Title: Daphnia magna Angiotensin-converting enzyme (APZ42_012971)

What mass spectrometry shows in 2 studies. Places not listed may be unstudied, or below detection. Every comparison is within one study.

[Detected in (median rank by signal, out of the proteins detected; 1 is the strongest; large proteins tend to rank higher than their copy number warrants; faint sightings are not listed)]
* gut [#140 of 5000 (1 study)]
* whole body [#330 of 4400 (1 study)]
* whole organism [#590 of 2300 (1 study)]